# Pds5a Sister chromatid cohesion protein PDS5 homolog A, Rattus norvegicus

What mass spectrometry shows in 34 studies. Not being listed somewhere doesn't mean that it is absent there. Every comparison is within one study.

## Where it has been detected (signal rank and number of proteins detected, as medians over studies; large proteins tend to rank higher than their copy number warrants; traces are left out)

R28 cells  no. 210 of 4200 (1 study)
RCS cells  no. 600 of 3400 (1 study)
INS-1 832/13 cells  no. 650 of 3200 (1 study)
INS-1 cells  no. 860 of 5000 (1 study)
thymus  no. 900 of 3800 (1 study)
heart primordium  no. 1300 of 7200 (1 study)
ovary  no. 780 of 2400 (1 study)
INS-1E cells  no. 1300 of 6300 (2 studies, 1100 to 1600)
astrocytes  no. 1000 of 3700 (1 study)
neurointermediate lobe of pituitary  no. 1500 of 7400 (2 studies, 1200 to 1800)
primitive heart tube  no. 1700 of 7100 (1 study)
cortical neurons  no. 1400 of 4700 (1 study)
spermatocytes  no. 1700 of 4300 (1 study)
PC12 cells  no. 1100 of 1900 (1 study)
cardiomyocytes  no. 2100 of 5500 (1 study)
Sertoli cells  no. 2200 of 4400 (1 study)
NR8383 cells  no. 2600 of 6000 (1 study)
spleen  no. 1800 of 2600 (1 study)
atrial cardiomyocytes  no. 2300 of 4400 (1 study)
lung  no. 3200 of 7600 (2 studies, 3100 to 3300)
spermatids  no. 2400 of 4200 (1 study)
cultured neuronal cells  no. 3100 of 6300 (1 study)
prostate  no. 2500 of 3900 (1 study)
glomerulus  no. 3300 of 6200 (1 study)
kidney  no. 3800 of 7600 (2 studies, 3400 to 4300)
spinal cord  no. 3600 of 6700 (2 studies, 3300 to 3900)
right atrium  no. 3400 of 5700 (1 study)
heart  no. 3800 of 6500 (2 studies, 3700 to 3800)
left atrium  no. 3500 of 5600 (1 study)
kidney tubules  no. 3700 of 5900 (1 study)
left ventricle  no. 3600 of 5400 (1 study)
right ventricle  no. 3600 of 5300 (1 study)
bone marrow mesenchymal stromal cells  no. 4400 of 7300 (1 study)

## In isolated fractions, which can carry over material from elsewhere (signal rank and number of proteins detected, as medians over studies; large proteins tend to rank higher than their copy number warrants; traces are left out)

L6 myoblasts, membranes  no. 490 of 6200 (1 study)
INS-1E cells, membranes  no. 710 of 9300 (1 study)
INS-1E cells, nucleus  no. 1400 of 9300 (1 study)

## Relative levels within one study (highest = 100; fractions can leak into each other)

fractions of INS-1E cells: membranes 100, nucleus 55, whole 40, cytoplasm 5

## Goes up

right cerebral cortex of adult rats; MCAO with 14 days reperfusion vs sham: 1.6x (n=4)

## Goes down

rat PC12 cells (total cell lysate); ATG5 knockout vs wild type: 1.8x (n=3)

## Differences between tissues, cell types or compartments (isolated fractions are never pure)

Rattus norvegicus INS-1E cells; cytoplasm vs total lysate: 11x lower (n=3)
Rattus norvegicus INS-1E cells; membrane fraction vs total lysate: 2x higher (n=3)

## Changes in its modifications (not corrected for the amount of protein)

S1301 phosphorylation (A4L9P7): differentiated rat L6 myotubes; hyperosmotic stress vs untreated: 1.8x higher (n=3)